== Mus musculus Traf3 TNF receptor-associated factor 3 [Q60803] ==

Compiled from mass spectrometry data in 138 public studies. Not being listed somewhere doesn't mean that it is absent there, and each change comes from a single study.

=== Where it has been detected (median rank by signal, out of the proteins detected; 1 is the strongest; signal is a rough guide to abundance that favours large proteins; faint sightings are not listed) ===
- hypothalamus  rank 1200 of 6300 (5 studies, 360 to 2600)
- thalamus  rank 1600 of 8800 (1 study)
- ventral tegmental area  rank 1200 of 3200 (1 study)
- striatum  rank 1900 of 6500 (5 studies, 920 to 3300)
- cerebellum  rank 1900 of 6300 (6 studies, 1300 to 4200)
- quadriceps muscle  rank 1500 of 4000 (1 study)
- kidney glomerulus  rank 2300 of 8800 (1 study)
- brainstem  rank 1900 of 5000 (2 studies, 1600 to 2100)
- spinal cord  rank 1700 of 3400 (4 studies, 1300 to 2200)
- cerebral cortex  rank 2400 of 6600 (9 studies, middle half 1900 to 2800)
- brain  rank 2400 of 6000 (29 studies, middle half 1900 to 2800)
- hippocampus  rank 2300 of 5200 (23 studies, middle half 1800 to 2600)
- hippocampal graft (Homo sapiens with Mus musculus)  rank 2800 of 7600 (1 study)
- prefrontal cortex  rank 2600 of 5600 (4 studies, 1600 to 2800)
- podocytes  rank 3100 of 7400 (1 study)
- hippocampal CA pyramidal cell layer  rank 2300 of 3800 (1 study)
- retina  rank 2900 of 6000 (4 studies, 2500 to 4300)
- activated CD4+ T cells  rank 2500 of 4400 (1 study)
- Hoxb8-derived macrophages  rank 2600 of 4300 (1 study)
- hippocampal neurons  rank 3400 of 7300 (2 studies, 3200 to 3600)
- neural retina  rank 3200 of 6200 (2 studies, 3100 to 3300)
- liver  rank 4300 of 11000 (1 study)
- cortical neurons  rank 3900 of 7700 (2 studies, 3400 to 4400)
- cultured hippocampal neurons  rank 3000 of 4400 (1 study)
- primary neurons  rank 4400 of 9200 (1 study)
- cortical astrocytes  rank 3700 of 6500 (1 study)
- pancreatic islets  rank 4500 of 8400 (3 studies, 3700 to 5000)
- spinal cord macrophages  rank 4600 of 8400 (1 study)
- microglia  rank 4400 of 7400 (1 study)
- embryonic fibroblasts  rank 4900 of 9000 (1 study)
- CD4+ T cells  rank 4500 of 7200 (2 studies, 4100 to 4900)
- kidney  rank 5200 of 9400 (2 studies, 5100 to 5400)
- glomeruli  rank 5400 of 9700 (1 study)
- thoracic aorta  rank 4900 of 7900 (1 study)
- forebrain  rank 5000 of 7600 (1 study)
- dorsal root ganglion  rank 5500 of 8800 (2 studies, 5300 to 5800)
- lung  rank 6300 of 9700 (1 study)
- subcutaneous adipose tissue  rank 6100 of 8700 (1 study)

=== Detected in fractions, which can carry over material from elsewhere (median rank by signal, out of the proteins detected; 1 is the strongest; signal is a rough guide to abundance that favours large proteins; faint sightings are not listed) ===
- spinal cord, insoluble fraction  rank 420 of 3800 (1 study)
- B16-F10 cells, protein aggregates  rank 260 of 1400 (1 study)
- striatum, synaptic membranes  rank 670 of 2700 (2 studies, 640 to 710)
- cerebellum, synaptic membranes  rank 770 of 3000 (1 study)
- hippocampus, synaptosomes  rank 1200 of 6400 (2 studies, 900 to 1600)
- brain, membranes  rank 1100 of 3900 (3 studies, 1000 to 1200)
- inferior colliculus, synaptosome-enriched P2 fraction  rank 1200 of 4700 (1 study)
- brain, synaptoneurosomes  rank 1200 of 4300 (1 study)
- cerebral cortex, synaptosomes  rank 1600 of 6400 (2 studies, 1100 to 2200)
- cerebral cortex, synaptoneurosomes  rank 2000 of 8600 (1 study)

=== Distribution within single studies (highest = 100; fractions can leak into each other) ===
- brain 100, kidney 17, liver 14
- brain 100, liver 28, kidney 19
- dorsal spinal cord 100, dorsal root ganglion 12, sciatic nerve 10
- fractions of neural stem cells: cytosol 100, whole 56, nucleus 43
- tectum 100, striatum 59, septum 48, hippocampus 45, down to olfactory bulb 26

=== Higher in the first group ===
- LPS and IL-4 (24 h) vs naive — CD19+ B cells sorted from lymph nodes of adult C57BL/6 mice — 5.9-fold (n=3)
- anti-CD40 + IL-4 (40 h) vs naive — B cells purified from lymph nodes of adult C57BL/6 mice — 3.9-fold (n=3)
- anti-IgM (40 h) vs naive — B cells purified from lymph nodes of adult C57BL/6 mice — 3.1-fold (n=3)
- anti-IgM + anti-CD40 (40 h) vs naive — B cells purified from lymph nodes of adult C57BL/6 mice — 1.9-fold (n=3)
- anti-IgM + anti-CD40 + IL-4 (40 h) vs naive — B cells purified from lymph nodes of adult C57BL/6 mice — 2.7-fold (n=3)
- anti-IgM + IL-4 (40 h) vs naive — B cells purified from lymph nodes of adult C57BL/6 mice — 5-fold (n=3)
- Compound 27 Elovl1 inhibitor (7 days) vs vehicle — membrane fraction of bone marrow cells from INR leukemic mice co-cultured with bone marrow endothelial cells — 2.1-fold (n=3)
- 4 weeks vs 1 week of age — brain of C57BL/6J mice — 1.9-fold (n=9)
- FOXK1 overexpression vs empty vector, both activated with CD3/CD28 for 48 h — primary CD4+ T cells from mice transduced with a Foxk1 vector vs primary CD4+ T cells from mice transduced with an empty vector — 1.7-fold (n=4)
- LPS (24 h) vs untreated, in wild type cells — immortalized adult-derived mouse microglial (IMG) cells — 1.8-fold (n=3)
- LPS (24 h) vs untreated, in Kdm5b knockout cells — immortalized adult-derived mouse microglial (IMG) cells — 1.6-fold (n=3)
- 4 weeks vs 1 week of age — kidney of C57BL/6J mice — 1.8-fold (n=10)
- IgE and IL-33 vs untreated — cultured primary mouse mast cells — 2.1-fold (n=4)
- IL-4 and IL-33 vs untreated — cultured primary mouse mast cells — 1.7-fold (n=4)
- IgE, IL-4 and IL-33 vs untreated — cultured primary mouse mast cells — 1.6-fold (n=4)
- CpG vs mock — MutuDC dendritic cell line from mouse — quantified only in CpG (n=3)
- bafilomycin A1 vs mock — MutuDC dendritic cell line from mouse — quantified only in BafA1 (n=3)

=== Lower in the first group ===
- wild-type C. rodentium-attached cells (6 dpi) vs uninfected — EpCAM+ colonic epithelial cells sorted from distal colon of C57BL/6 mice — 2.2-fold (n=3)
- CRM12 C. rodentium-attached cells (6 dpi) vs uninfected — EpCAM+ colonic epithelial cells sorted from distal colon of C57BL/6 mice — 2.3-fold (n=3)
- lysolecithin lesion at 7 dpi vs no injection — corpus callosum of mice — quantified only in 0 dpi control (n=4)
- 4F mini-oocytes (day 21) vs in vivo fully grown oocytes — oocyte-like cells (mini-oocytes) induced in culture from mouse embryonic stem cells vs fully grown oocytes collected from ovaries of mice — 2.6-fold (n=3)
- 8F mini-oocytes (day 21) vs in vivo fully grown oocytes — oocyte-like cells (mini-oocytes) induced in culture from mouse embryonic stem cells vs fully grown oocytes collected from ovaries of mice — 2.1-fold (n=3)
- Pkp2 conditional knockout vs control — right ventricle of mice — 1.4-fold (n=5)

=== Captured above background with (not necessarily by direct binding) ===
- hCD40-OST pull-down vs wild-type untagged control, both stimulated with anti-CD40 antibody for 30 s — Strep-Tactin pull-downs from LPS-expanded primary splenic B cells of mice — 170-fold (n=3)
- Homer1 intrabody-TurboID vs control TurboID — biotinylated proteins captured from hippocampal CA1 pyramidal neurons of mice — 3.7-fold (n=4)

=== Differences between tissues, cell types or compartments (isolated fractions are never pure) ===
- cerebellum vs hippocampus, males — Mus musculus synaptic membranes — 1.5-fold higher (n=4)
- dorsal spinal cord vs dorsal root ganglia — Mus musculus — 8.3-fold higher (n=6)
- kidney vs brain — Mus musculus — 6.1-fold lower (n=2)
- kidney vs brain — Mus musculus — 5.2-fold lower (n=2)
- liver vs brain — Mus musculus — 7.3-fold lower (n=2)
- liver vs brain — Mus musculus — 3.7-fold lower (n=2)
- nucleus vs cytosol — mouse neural stem cells — 2.3-fold lower (n=4)
- exosomes vs parental cell lysate — Mus musculus T-cell blasts — quantified only in CD4 exosomes (n=3)
- TIS vs parental cell lysate — Mus musculus T-cell blasts — quantified only in CD8 TIS (n=3)

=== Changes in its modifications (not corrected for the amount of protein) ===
- S365 phosphorylation (Q60803): pilocarpine-induced status epilepticus vs mock treatment, both 4 h after, diazepam given to both — hippocampus of adult male C57BL/6N mice — 1.4-fold higher (n=4)